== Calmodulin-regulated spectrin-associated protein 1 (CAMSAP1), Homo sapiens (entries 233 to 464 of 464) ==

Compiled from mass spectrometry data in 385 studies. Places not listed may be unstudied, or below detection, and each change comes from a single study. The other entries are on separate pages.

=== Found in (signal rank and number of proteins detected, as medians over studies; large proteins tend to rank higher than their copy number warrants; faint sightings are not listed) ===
TEX cells; no. 4100 of 6800 (1 study)
choroid plexus organoids; no. 4000 of 6300 (1 study)
double-positive cells; no. 3800 of 5800 (1 study)
soleus muscle; no. 3800 of 5800 (1 study)
dermal microvascular endothelial cells; no. 4100 of 6500 (1 study)
low-grade serous ovarian carcinoma cell lines; no. 3800 of 5500 (1 study)
DLD-1 cells; no. 4800 of 8900 (3 studies, 4200 to 5100)
QBI-293 cells; no. 4300 of 7000 (1 study)
MRC-5 cells (Homo sapiens with Simian adenovirus Y25 with Severe acute respiratory syndrome coronavirus 2); no. 4000 of 5900 (1 study)
MOLM-13 cells; no. 4500 of 7600 (2 studies, 3500 to 5500)
A431 cells; no. 4600 of 7900 (1 study)
T-ALL cells; no. 4500 of 7500 (1 study)
PC-3 cells; no. 4500 of 7500 (4 studies, 2000 to 6100)
MRC-5 cells; no. 4000 of 5900 (1 study)
head and neck squamous cell carcinoma tumor; no. 5000 of 9200 (1 study)
MEG-01 cells; no. 4500 of 7400 (1 study)
valve interstitial cells; no. 4600 of 7600 (1 study)
LS174T cells; no. 4100 of 6000 (1 study)
MOLT-4 cells; no. 4100 of 6100 (1 study)
EOL-1 cells; no. 4000 of 5900 (1 study)
U-937 cells; no. 4300 of 6500 (2 studies, 3600 to 5000)
bone marrow plasma cells; no. 4100 of 5900 (1 study)
synovial membrane; no. 4400 of 7000 (1 study)
trophectoderm-like cells; no. 5000 of 8600 (1 study)
KG-1 cells; no. 4200 of 6000 (1 study)
HUVEC; no. 4900 of 8500 (3 studies, 3200 to 5500)
colorectal cancer organoids; no. 4200 of 6200 (1 study)
iPSC-derived cardiomyocytes; no. 5100 of 8800 (2 studies, 4300 to 5800)
OCI-AML2 cells; no. 4200 of 6100 (1 study)
SW1990 cells; no. 4600 of 7000 (1 study)
KM12C cells; no. 4500 of 6800 (1 study)
WM239A cells; no. 4600 of 7200 (1 study)
brain; no. 4400 of 6300 (1 study)
MV4-11 cells; no. 4800 of 7700 (2 studies, 4100 to 5600)
NCI-H1568 cells; no. 4700 of 7200 (1 study)
SK-MEL-2 cells; no. 4500 of 6600 (1 study)
aortic endothelial cells; no. 5200 of 8600 (1 study)
lung endothelial cells; no. 5300 of 8500 (1 study)
MD55A3 cells; no. 5000 of 7700 (1 study)
LNCaP cells; no. 5400 of 8800 (1 study)
metastatic pancreatic ductal adenocarcinoma tumor; no. 4800 of 7000 (1 study)
HepG2 cells; no. 5200 of 8000 (2 studies, 5100 to 5300)
prostate cancer cells; no. 5700 of 9600 (1 study)
Flp-In 293 cells; no. 5100 of 7700 (1 study)
HMC3 cells; no. 5300 of 8200 (1 study)
brain endothelial cells; no. 5400 of 8500 (1 study)
blood outgrowth endothelial cells; no. 5400 of 8300 (1 study)
HMy2.C1R cells; no. 5200 of 7700 (1 study)
COR-L24 cells; no. 5500 of 8500 (1 study)
kidney endothelial cells; no. 5500 of 8500 (1 study)
CD4+ T cells; no. 5200 of 7700 (1 study)
liver endothelial cells; no. 5500 of 8400 (1 study)
endothelial colony forming cells; no. 5600 of 8300 (1 study)
PANC-1 cells; no. 5700 of 8600 (1 study)
cardiac endothelial cells; no. 5800 of 8400 (1 study)

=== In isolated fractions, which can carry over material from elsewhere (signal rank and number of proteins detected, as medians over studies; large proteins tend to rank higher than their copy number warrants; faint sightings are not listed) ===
angular gyrus, sarkosyl-insoluble fraction; no. 770 of 7500 (1 study)
LS1034 cells, culture medium; no. 1400 of 5700 (1 study)

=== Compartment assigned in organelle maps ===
nucleus (UniProt gives cytoplasm and cytoskeleton); U2OS cells, HEK293 cells, CFBE41o- cells

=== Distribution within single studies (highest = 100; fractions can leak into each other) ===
HCC1187 cells 100, BT-549 cells 81, MCF7 cells 79, HCC1954 cells 78, down to SK-BR-3 cells 51
HL-60 cells 100, PL-21 cells 84, SKM-1 cells 74, MM1 cells 69, down to NB4 cells 24
NCI-H1975 cells 100, SK-MEL-147 cells 79, BLM cells 72, MCF7 cells 71, down to A431 cells 30
fractions of HEK293T cells: REEP5-positive ER membrane vesicles 100, whole 54, microsomes 51

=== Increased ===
EBV infection (4 days) vs uninfected, in primary B cells isolated from human peripheral blood and cultured: 1.7-fold (n=3)
EBV infection (7 days) vs uninfected, in primary B cells isolated from human peripheral blood and cultured: 1.7-fold (n=3)
EBV infection (14 days) vs uninfected, in primary B cells isolated from human peripheral blood and cultured: 1.4-fold (n=3)
SARS-CoV-2 infection (24 h) vs mock, in human Calu-3 cells: 1.5-fold (n=3)
day 43 vs day 0 of differentiation, in human cerebral organoids derived from stem cells: 1.3-fold (n=4)
day 70 vs day 0 of differentiation, in human cerebral organoids derived from stem cells: 1.6-fold (n=4)
day 120 vs day 0 of differentiation, in human cerebral organoids derived from stem cells: 1.6-fold (n=4)
cortical organoids (IDMA medium) vs undifferentiated iPSCs, in 10-week cortical organoids differentiated from human induced pluripotent stem cells vs human induced pluripotent stem cells (UCLiOO017-A-1 line): 3-fold (n=3)
cortical organoids (BrainPhys medium) vs undifferentiated iPSCs, in 10-week cortical organoids differentiated from human induced pluripotent stem cells vs human induced pluripotent stem cells (UCLiOO017-A-1 line): 1.8-fold (n=3)
14 days of differentiation (PBS) vs undifferentiated, in human neural stem cells differentiated in culture for 14 days vs human neural stem cells in culture: 1.6-fold (n=3)
HSV-1 infection 48 h vs 0 h, in human gingival fibroblasts cultured in vitro: 1.6-fold (n=3)
Ngn2-induced neurons (18 days) vs hiPSCs, in human hiPSC-derived Ngn2-induced neurons vs human hiPSCs: 5.5-fold (n=2)
day 6 vs day 0 of neuronal differentiation, in H9 human embryonic stem cells differentiating into induced neurons by NGN2 induction: 1.4-fold (n=2)
day 8 vs day 0 of neuronal differentiation, in H9 human embryonic stem cells differentiating into induced neurons by NGN2 induction: 1.6-fold (n=2)
day 10 vs day 0 of neuronal differentiation, in H9 human embryonic stem cells differentiating into induced neurons by NGN2 induction: 1.9-fold (n=2)
day 12 vs day 0 of neuronal differentiation, in H9 human embryonic stem cells differentiating into induced neurons by NGN2 induction: 2.1-fold (n=2)
9 days of differentiation vs undifferentiated iPSCs, in human iPSC-derived NGN2-induced glial-free excitatory neurons (igNeurons) differentiated from iPSCs: 3-fold (n=3)
day 40 neurons vs undifferentiated iPSCs, in human iPSC-derived NGN2-induced glial-free excitatory neurons (igNeurons) differentiated from iPSCs: 3.7-fold (n=3)
day 7 of neuronal induction vs undifferentiated iPSCs, in human iPSC-derived cells carrying doxycycline-inducible NGN2, cultured feeder-free: 2.3-fold (n=3)
day 14 of neuronal induction vs undifferentiated iPSCs, in human iPSC-derived cells carrying doxycycline-inducible NGN2, cultured feeder-free: 2.1-fold (n=3)
iPSC 201B7 vs parental dermal fibroblasts, in human induced pluripotent stem cells 201B7 vs human dermal fibroblasts HDF1388 in culture: 2.5-fold (n=3)
passage 0 vs day 17 of differentiation, in human induced pluripotent stem cells differentiated into keratinocytes in culture: 1.6-fold (n=5)
day 7 of neuronal differentiation vs undifferentiated iPSCs, in human KOLF2.1J iPSCs differentiated into neurons in culture: 1.9-fold (n=5)
day 10 of neuronal differentiation vs undifferentiated iPSCs, in human KOLF2.1J iPSCs differentiated into neurons in culture: 2.6-fold (n=5)
day 14 of neuronal differentiation vs undifferentiated iPSCs, in human KOLF2.1J iPSCs differentiated into neurons in culture: 2.5-fold (n=5)
day 21 of neuronal differentiation vs undifferentiated iPSCs, in human KOLF2.1J iPSCs differentiated into neurons in culture: 2.9-fold (n=5)
day 28 of neuronal differentiation vs undifferentiated iPSCs, in human KOLF2.1J iPSCs differentiated into neurons in culture: 3-fold (n=5)
day 15 of differentiation vs day 0, wild type, in human LUHMES cells differentiated towards neurons in culture: 3.9-fold (n=3)
IFNγ (250 U/ml, 48 h) vs untreated, in human MD55A3 melanoma cells: 120-fold (n=2)
differentiated vs undifferentiated, wild type, in human SH-SY5Y neuroblastoma cells: 1.7-fold (n=3)

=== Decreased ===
6 Gy irradiation (48 h) vs untreated, in PBRM1 knockout cells, in human 1BR3-hTERT immortalized fibroblasts: 1.5-fold (n=2)
RTCB knockout vs non-targeting control, both pre-treated with interferon alpha, in human A549 lung adenocarcinoma cells pre-treated with interferon alpha: quantified only in NTC control (n=4)
embryoid body differentiation vs undifferentiated stem cells, in embryoid bodies differentiated from human HS980 embryonic stem cells vs human HS980 embryonic stem cells: 1.4-fold (n=3)
cysteine-free medium vs complete medium (24 h), in human HEK293T cells: 1.6-fold (n=4)
Torin2 (24 h) vs DMSO, in human HMC3 microglial cells: 2-fold (n=3)
induced hepatocytes vs iPSCs, both control, in induced hepatocytes differentiated from human iPSCs in culture vs human induced pluripotent stem cells: quantified only in iPSC control (n=5)
day 7 of differentiation vs day 0 iPSCs, in human Ff-I01 iPSCs differentiated into hepatocyte-like cells in 2D culture: 1.4-fold (n=3)
day 9 of differentiation vs day 0 iPSCs, in human Ff-I01 iPSCs differentiated into hepatocyte-like cells in 2D culture: 1.5-fold (n=3)
day 11 of differentiation vs day 0 iPSCs, in human Ff-I01 iPSCs differentiated into hepatocyte-like cells in 2D culture: 1.5-fold (n=3)
day 13 of differentiation vs day 0 iPSCs, in human Ff-I01 iPSCs differentiated into hepatocyte-like cells in 2D culture: 1.7-fold (n=3)
day 17 of differentiation vs day 0 iPSCs, in human Ff-I01 iPSCs differentiated into hepatocyte-like cells in 2D culture: 2.4-fold (n=2)
chronic BRAF-inhibitor resistant vs parental, both DMSO-treated, in human K029A melanoma cells: 1.5-fold (n=3)
100 nM crenolanib vs DMSO control, in human MOLM-14 acute myeloid leukemia cells: 1.5-fold (n=3)
crenolanib plus HPI-1 combination vs DMSO control, in human MOLM-14 acute myeloid leukemia cells: 1.4-fold (n=3)
500 nM brequinar (7 days) vs DMSO, in human PaTu-8902 pancreatic cancer cells: 1.4-fold (n=3)
5 uM brequinar (7 days) vs DMSO, in human PaTu-8902 pancreatic cancer cells: 1.3-fold (n=3)
olaparib plus abiraterone (24 h) vs untreated, in patient-derived organoids from metastatic prostate cancer (line B110L): 1.8-fold (n=2)
olaparib plus abiraterone vs olaparib alone (24 h), in patient-derived organoids from metastatic prostate cancer (line B110L): 2.5-fold (n=2)
day 18 vs day 0 of neuronal induction, 3D culture, in human ReNcell neural stem cells differentiated into neurons: 1.4-fold (n=2)
FT671 vs DMSO, undifferentiated, in human SH-SY5Y neuroblastoma cells: 1.7-fold (n=3)
FB23-2 (8 µM, 24 h) vs DMSO, in patient-derived SU-DIPGXIII diffuse midline glioma cells: 2.1-fold (n=3)
2% DMSO vs N2B27 medium without DMSO, in human naive pluripotent stem cells differentiated in 2D culture toward trophectoderm: 1.5-fold
etoposide-resistant WERI-ETOR vs parental WERI-RB1, in human WERI-RB1 retinoblastoma cells: 1.7-fold (n=5)

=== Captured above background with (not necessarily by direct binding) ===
BirA*-FLAG-HDLBP induced (doxycycline) vs uninduced, both with biotin, in streptavidin pull-downs of biotinylated proteins from human HEK293 Flp-In T-REx cells carrying BirA*-FLAG-HDLBP: quantified only in HDLBP BioID (n=2)
TurboID-SCAPER pull-down vs untagged cells, both with combretastatin A4, in streptavidin pull-downs of biotinylated proteins from human Flp-In T-REx HEK293 cells: 3.1-fold (n=2)
BioID2-RPA3 pull-down vs parental cells without bait, untreated, in streptavidin pull-downs of biotinylated proteins from human HEK293 Flp-In T-REx cells: quantified only in RPA3 untreated (n=3)
HDAC1-BirA* pull-down vs BirA*-NLS, in streptavidin pull-downs from human HEK293T cells transiently expressing BirA* fusion proteins: 2.4-fold (n=3)
BirA*-CoREST1 pull-down vs BirA*-NLS, in streptavidin pull-downs from human HEK293T cells transiently expressing BirA* fusion proteins: 2.4-fold (n=3)
PSMA4-BirA* pull-down vs BirA* alone, in streptavidin pull-downs from human HEK293T (Flp-In T-REx 293) cells with tetracycline-induced expression of the biotin ligase BirA*, grown with biotin: 2.6-fold (n=4)
PSMC2-BirA* pull-down vs BirA* alone, in streptavidin pull-downs from human HEK293T (Flp-In T-REx 293) cells with tetracycline-induced expression of the biotin ligase BirA*, grown with biotin: 4.2-fold (n=4)
TRMT112-BirA* pull-down vs BirA* alone, in BioID streptavidin pull-downs from human HEK293T cells: 5.6-fold (n=5)
TRMT112-BirA* pull-down vs eGFP-BirA*, in BioID streptavidin pull-downs from human HEK293T cells: 4.2-fold (n=5)
BioID1-LRRK2 pull-down vs BioID1 tag alone, in BioID1 streptavidin pull-downs from human HEK293T cells: 10-fold (n=8)
BioID2-LRRK2 pull-down vs BioID2 tag alone, in BioID2 streptavidin pull-downs from human HEK293T cells: 45-fold (n=9)
GFP-WDFY2 pull-down vs GFP alone, in GFP-Trap pull-downs from human hTERT-RPE1 cells stably expressing GFP-WDFY2 vs GFP-Trap pull-downs from human hTERT-RPE1 cells stably expressing GFP: quantified only in GFP-WDFY2 (n=3)
Kv1.3-TurboID fusion pull-down vs non-TurboID control pull-down, in streptavidin pull-downs of biotinylated proteins from human Jurkat T cells: quantified only in Kv1.3-TurboID (n=3)
UltraID-MALT1 wild type vs UltraID-P2A-MALT1 control, in streptavidin pull-downs of biotin-labelled proteins from MALT1-knockout Jurkat cells reconstituted with UltraID constructs: quantified only in UltraID-MALT1 wt (n=3)
TurboID-TRIM52 pull-down vs TurboID-EGFP pull-down, both untreated, in streptavidin pull-downs of biotinylated proteins from human RKO cells expressing TurboID-TRIM52 vs streptavidin pull-downs of biotinylated proteins from human RKO cells expressing TurboID-EGFP: 4.2-fold (n=3)
MX2-TurboID fusion vs TurboID released from MX2 (T2A control), no interferon, in streptavidin pull-downs of biotinylated proteins from human U87-MG cells expressing doxycycline-induced MX2 constructs with TurboID: quantified only in MX2 -IFN (n=4)

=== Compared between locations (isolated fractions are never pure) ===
fibroblasts vs iPSCs, in Homo sapiens: 1.6-fold lower (n=3)
microsomes vs cell lysate, in human HEK293T cells expressing cleavable epitope-tagged SEC61b: 1.6-fold lower (n=3)
neurites vs somata, wild-type ZNF804A, in Homo sapiens iPSC-derived cortical neurons: 2.3-fold higher (n=5)

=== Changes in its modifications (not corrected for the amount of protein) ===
S1052 phosphorylation (Q5T5Y3): MRTX1257 (24 h) vs DMSO, in human MIA PaCa-2 pancreatic cancer cells: 1.3-fold lower (n=4)
S1052 phosphorylation (Q5T5Y3): 10% serum (10 min) vs untreated, in human ML-1 cells: 3.4-fold higher (n=4)
S1052 phosphorylation (Q5T5Y3): LB-100 (4 µM, 12 h) vs untreated, in human SW-480 colorectal adenocarcinoma cells: 2-fold higher (n=4)
S1052 phosphorylation (Q5T5Y3): 10 µM ALGERNON (72 h) vs untreated, in human U251 glioblastoma cells: 2.1-fold higher (n=4)
S1080 phosphorylation (Q5T5Y3): 30 min anti-IgM stimulation vs unstimulated, both with DMSO solvent, in human BL-2 Burkitt lymphoma cells: 1.4-fold higher (n=2)
S1080 phosphorylation (Q5T5Y3): 10% serum (10 min) vs untreated, in human DLD-1 cells: 2.3-fold higher (n=4)
S1080 phosphorylation (Q5T5Y3): MRTX1257 (24 h) vs DMSO, in human NCI-H358 lung cancer cells: 1.6-fold lower (n=4)
S1080 phosphorylation (Q5T5Y3): 10% serum (10 min) vs untreated, in human HaCaT cells: 2-fold higher (n=4)
S1080 phosphorylation (Q5T5Y3): 10% serum (10 min) vs untreated, in human HepG2 cells: 1.6-fold higher (n=4)
S1080 phosphorylation (Q5T5Y3): activation for 15 min vs unstimulated, in human Jurkat T cells: 2.1-fold higher (n=3)
S1080 phosphorylation (Q5T5Y3): activation for 6 h vs unstimulated, in human Jurkat T cells: 1.7-fold higher (n=3)
S1080 phosphorylation (Q5T5Y3): activation for 18 h vs unstimulated, in human Jurkat T cells: 2.6-fold higher (n=3)
S1080 phosphorylation (Q5T5Y3): FGF4 (1 h) vs untreated, in human MCF-7 breast cancer cells: 2.8-fold higher (n=3)
S1080 phosphorylation (Q5T5Y3): 10% serum (10 min) vs untreated, in human ML-1 cells: 2.2-fold higher (n=4)
S1080 phosphorylation (Q5T5Y3): DYRK1B-SFB overexpression (doxycycline, 36 h) vs DYRK1B control line, in human RPE1 epithelial cells: 1.6-fold lower (n=2)
S1080 phosphorylation (Q5T5Y3): LB-100 (4 µM, 12 h) vs untreated, in human SW-480 colorectal adenocarcinoma cells: 1.7-fold higher (n=4)
S1080 phosphorylation (Q5T5Y3): trametinib (1 µM, 2 h) vs DMSO, in human WM239a melanoma cells stably expressing BRAF V600E: 3.5-fold lower (n=4)
S1099 phosphorylation (Q5T5Y3): 30 min anti-IgM stimulation vs unstimulated, both with DMSO solvent, in human BL-2 Burkitt lymphoma cells: 2.1-fold higher (n=2)
S1196 phosphorylation (Q5T5Y3): 10% serum (10 min) vs untreated, in human BT-474 cells: 3.6-fold lower (n=4)
S1196 phosphorylation (Q5T5Y3): 10% serum (10 min) vs untreated, in human cardiac myocytes (HCM) in culture: 1.8-fold lower (n=4)
S1196 phosphorylation (Q5T5Y3): 10% serum (10 min) vs untreated, in human DLD-1 cells: 3.6-fold lower (n=4)
S1229 phosphorylation (Q5T5Y3): Salmonella infection (30 min) vs uninfected, in human HCT116 cells: 2-fold higher (n=3)
S1229 phosphorylation (Q5T5Y3): Salmonella infection for 2 h vs 30 min, in human HCT116 cells: 1.6-fold lower (n=3)
S1229 phosphorylation (Q5T5Y3): 10% serum (10 min) vs untreated, in human MIA PaCa-2 cells: 2.3-fold higher (n=4)
S1232 phosphorylation (Q5T5Y3): Salmonella infection (30 min) vs uninfected, in human HCT116 cells: 2.2-fold higher (n=3)
S1232 phosphorylation (Q5T5Y3): Salmonella infection for 2 h vs 30 min, in human HCT116 cells: 2-fold lower (n=3)
S1372 phosphorylation (Q5T5Y3): MRTX1257 (72 h) vs DMSO, in human NCI-H358 lung cancer cells: 1.4-fold lower (n=4)
S1372 phosphorylation (Q5T5Y3): DYRK1B-SFB overexpression (doxycycline, 36 h) vs DYRK1B control line, in human RPE1 epithelial cells: 1.4-fold higher (n=2)
S1372 phosphorylation (Q5T5Y3): 8 days vs 0 min of differentiation, in human pluripotent stem cells differentiating into cerebral organoids: 1.5-fold higher (n=4)
S1378 phosphorylation (Q5T5Y3): USP7 inhibitor (2 h) vs untreated, in human retinal pigment epithelial cells: 1.6-fold lower (n=3)
S1398 phosphorylation (Q5T5Y3): 10% serum (10 min) vs untreated, in human ML-1 cells: 23-fold higher (n=4)
S1400 phosphorylation (Q5T5Y3): 10% serum (10 min) vs untreated, in human cardiac myocytes (HCM) in culture: 1.8-fold lower (n=4)
S1400 phosphorylation (Q5T5Y3): 10% serum (10 min) vs untreated, in human ML-1 cells: 1.9-fold lower (n=4)
S1400 phosphorylation (Q5T5Y3): cisplatin for 24 h vs untreated, V5 control cells, in human OVCAR5 ovarian cancer cells: 1.9-fold higher (n=4)
S1427 phosphorylation (Q5T5Y3): 10% serum (10 min) vs untreated, in human BT-474 cells: 1.6-fold lower (n=4)
S1427 phosphorylation (Q5T5Y3): 10% serum (10 min) vs untreated, in human cardiac myocytes (HCM) in culture: 2.2-fold lower (n=4)
S1427 phosphorylation (Q5T5Y3): 10% serum (10 min) vs untreated, in human DLD-1 cells: 1.8-fold lower (n=4)
S1427 phosphorylation (Q5T5Y3): 10% serum (10 min) vs untreated, in human MIA PaCa-2 cells: 2.3-fold lower (n=4)
S1427 phosphorylation (Q5T5Y3): 10% serum (10 min) vs untreated, in human ML-1 cells: 2.1-fold lower (n=4)
S217 phosphorylation (Q5T5Y3): 30 min anti-IgM stimulation vs unstimulated, both with DMSO solvent, in human BL-2 Burkitt lymphoma cells: 2.5-fold lower (n=2)
S217 phosphorylation (Q5T5Y3): 4 days vs 0 min of differentiation, in human pluripotent stem cells differentiating into cerebral organoids: 1.4-fold lower (n=4)
S217 phosphorylation (Q5T5Y3): 8 days vs 0 min of differentiation, in human pluripotent stem cells differentiating into cerebral organoids: 1.4-fold lower (n=4)
S416 phosphorylation (Q5T5Y3): LB-100 (4 µM, 12 h) vs untreated, in human SW-480 colorectal adenocarcinoma cells: 2.3-fold higher (n=4)
S431 phosphorylation (Q5T5Y3): 10% serum (10 min) vs untreated, in human BT-474 cells: 3.1-fold lower (n=4)
S431 phosphorylation (Q5T5Y3): 10% serum (10 min) vs untreated, in human DLD-1 cells: 3.2-fold lower (n=4)
S431 phosphorylation (Q5T5Y3): 10% serum (10 min) vs untreated, in human HaCaT cells: 1.6-fold lower (n=4)
S431 phosphorylation (Q5T5Y3): 10% serum (10 min) vs untreated, in human MIA PaCa-2 cells: 1.9-fold lower (n=4)
S431 phosphorylation (Q5T5Y3): 10% serum (10 min) vs untreated, in human ML-1 cells: 3.3-fold lower (n=4)
S470 phosphorylation (Q5T5Y3): 10% serum (10 min) vs untreated, in human cardiac myocytes (HCM) in culture: 44-fold higher (n=4)
S500 phosphorylation (Q5T5Y3): LB-100 (4 µM, 12 h) vs untreated, in human SW-480 colorectal adenocarcinoma cells: 1.7-fold higher (n=4)
S534 phosphorylation (Q5T5Y3): cisplatin for 24 h vs untreated, V5 control cells, in human OVCAR5 ovarian cancer cells: 4.4-fold lower (n=4)
S534 phosphorylation (Q5T5Y3): okadaic acid vs untreated, in human retinal pigment epithelial cells: 1.3-fold lower (n=3)
S534 phosphorylation (Q5T5Y3): lipid-tethered Siglec-9 glycopolypeptide vs vehicle, both with LPS for 5 min, in CMAS knockout THP-1 macrophages stimulated with LPS: 1.8-fold higher (n=3)
S563 phosphorylation (Q5T5Y3): 10% serum (10 min) vs untreated, in human cardiac myocytes (HCM) in culture: 2-fold lower (n=4)
S563 phosphorylation (Q5T5Y3): 10% serum (10 min) vs untreated, in human HaCaT cells: 1.6-fold lower (n=4)
S563 phosphorylation (Q5T5Y3): 10% serum (10 min) vs untreated, in human ML-1 cells: 1.9-fold lower (n=4)
S563 phosphorylation (Q5T5Y3): DYRK1B-SFB overexpression (doxycycline, 36 h) vs DYRK1B control line, in human RPE1 epithelial cells: 1.5-fold higher (n=2)
S563 phosphorylation (Q5T5Y3): DYRK1A(WT)-SFB overexpression vs parental, in human RPE-1 retinal pigment epithelial cells: 2.1-fold higher (n=4)
S563 phosphorylation (Q5T5Y3): kinase-dead DYRK1A(K188R)-SFB vs wild-type DYRK1A-SFB overexpression, in human RPE-1 retinal pigment epithelial cells: 2.1-fold lower (n=4)
S563 phosphorylation (Q5T5Y3): 2 µM rosiglitazone vs solvent control, in differentiated human SGBS adipocytes at day 12: 1.6-fold lower (n=4)
S563 phosphorylation (Q5T5Y3): differentiated adipocytes (solvent) vs preadipocytes, in differentiated human SGBS adipocytes at day 12 vs human SGBS preadipocytes: 3-fold higher (n=4)
S563 phosphorylation (Q5T5Y3): SCF (8 min) vs untreated, in human skin-derived mast cells cultured from skin: 2.5-fold lower (n=3)
S563 phosphorylation (Q5T5Y3): 8 days vs 0 min of differentiation, in human pluripotent stem cells differentiating into cerebral organoids: 1.4-fold higher (n=4)
S575 phosphorylation (Q5T5Y3): 10% serum (10 min) vs untreated, in human cardiac myocytes (HCM) in culture: 2.7-fold lower (n=4)
S575 phosphorylation (Q5T5Y3): 10% serum (10 min) vs untreated, in human HaCaT cells: 2.3-fold lower (n=4)
S575 phosphorylation (Q5T5Y3): MRTX1257 (24 h) vs DMSO, in human MIA PaCa-2 pancreatic cancer cells: 1.4-fold lower (n=4)
S575 phosphorylation (Q5T5Y3): 10% serum (10 min) vs untreated, in human ML-1 cells: 3.2-fold lower (n=4)
S575 phosphorylation (Q5T5Y3): cisplatin for 24 h vs untreated, V5-CT45 cells, in human OVCAR5 ovarian cancer cells: 1.6-fold lower (n=4)
S629 phosphorylation (Q5T5Y3): CRP-XL (10 µg/ml, 5 min) vs resting, in washed blood platelets from healthy adult volunteers: 5.2-fold higher (n=5)
S629 phosphorylation (Q5T5Y3): 10% serum (10 min) vs untreated, in human DLD-1 cells: 2.2-fold higher (n=4)
S629 phosphorylation (Q5T5Y3): glucagon vs vehicle, in human hepatocellular carcinoma cells, phosphopeptide-enriched: 5.1-fold higher (n=4)
S629 phosphorylation (Q5T5Y3): 10% serum (10 min) vs untreated, in human ML-1 cells: 3.9-fold higher (n=4)
S629 phosphorylation (Q5T5Y3): 8 days vs 0 min of differentiation, in human pluripotent stem cells differentiating into cerebral organoids: 1.5-fold higher (n=4)
S629 phosphorylation (Q5T5Y3): LB-100 (4 µM, 12 h) vs untreated, in human SW-480 colorectal adenocarcinoma cells: quantified only in LB-100 (n=4)
S722 phosphorylation (Q5T5Y3): 10% serum (10 min) vs untreated, in human HaCaT cells: 1.7-fold lower (n=4)
S722 phosphorylation (Q5T5Y3): cisplatin for 24 h vs untreated, V5 control cells, in human OVCAR5 ovarian cancer cells: 1.9-fold lower (n=4)
S722 phosphorylation (Q5T5Y3): cisplatin for 24 h vs untreated, V5-CT45 cells, in human OVCAR5 ovarian cancer cells: 3.1-fold lower (n=4)
S722 phosphorylation (Q5T5Y3): 10 µM L41 (72 h) vs untreated, in human U251 glioblastoma cells: 1.5-fold lower (n=4)
S722 phosphorylation (Q5T5Y3): 10 µM ALGERNON (72 h) vs untreated, in human U251 glioblastoma cells: 1.6-fold lower (n=4)
S793 phosphorylation (Q5T5Y3): 10% serum (10 min) vs untreated, in human HaCaT cells: 5.5-fold lower (n=4)
S793 phosphorylation (Q5T5Y3): 10% serum (10 min) vs untreated, in human ML-1 cells: 29-fold lower (n=4)
S793 phosphorylation (Q5T5Y3): DYRK1B-SFB overexpression (doxycycline, 36 h) vs DYRK1B control line, in human RPE1 epithelial cells: 1.5-fold higher (n=2)
S827 phosphorylation (Q5T5Y3): USP7 inhibitor (2 h) vs untreated, in human retinal pigment epithelial cells: 1.7-fold lower (n=3)
S827 phosphorylation (Q5T5Y3): USP7 inhibitor (4 h) vs untreated, in human retinal pigment epithelial cells: 2.3-fold lower (n=2)
S827 phosphorylation (Q5T5Y3): okadaic acid vs untreated, in human retinal pigment epithelial cells: 1.4-fold lower (n=3)
S827 phosphorylation (Q5T5Y3): DYRK1A(WT)-SFB overexpression vs parental, in human RPE-1 retinal pigment epithelial cells: 1.5-fold lower (n=4)
S862 phosphorylation (Q5T5Y3): 10% serum (10 min) vs untreated, in human cardiac myocytes (HCM) in culture: 1.9-fold lower (n=4)
S862 phosphorylation (Q5T5Y3): 10% serum (10 min) vs untreated, in human DLD-1 cells: 2.4-fold lower (n=4)
S862 phosphorylation (Q5T5Y3): 10% serum (10 min) vs untreated, in human HaCaT cells: 2.5-fold lower (n=4)
S862 phosphorylation (Q5T5Y3): 10% serum (10 min) vs untreated, in human ML-1 cells: 2.4-fold lower (n=4)
S862 phosphorylation (Q5T5Y3): kinase-dead DYRK1A(K188R)-SFB vs wild-type DYRK1A-SFB overexpression, in human RPE-1 retinal pigment epithelial cells: 2.1-fold higher (n=4)
S864 phosphorylation (Q5T5Y3): 4 days vs 0 min of differentiation, in human pluripotent stem cells differentiating into cerebral organoids: 1.3-fold higher (n=4)
T1122 phosphorylation (Q5T5Y3): 10% serum (10 min) vs untreated, in human cardiac myocytes (HCM) in culture: 2.2-fold higher (n=4)
T1144 phosphorylation (Q5T5Y3): 10% serum (10 min) vs untreated, in human BT-474 cells: 12-fold higher (n=4)
T1144 phosphorylation (Q5T5Y3): 10% serum (10 min) vs untreated, in human cardiac myocytes (HCM) in culture: 3.5-fold higher (n=4)
T1144 phosphorylation (Q5T5Y3): 10% serum (10 min) vs untreated, in human DLD-1 cells: 28-fold higher (n=4)
T1144 phosphorylation (Q5T5Y3): 10% serum (10 min) vs untreated, in human ML-1 cells: 28-fold higher (n=4)
T1146 phosphorylation (Q5T5Y3): 10% serum (10 min) vs untreated, in human HepG2 cells: 37-fold lower (n=4)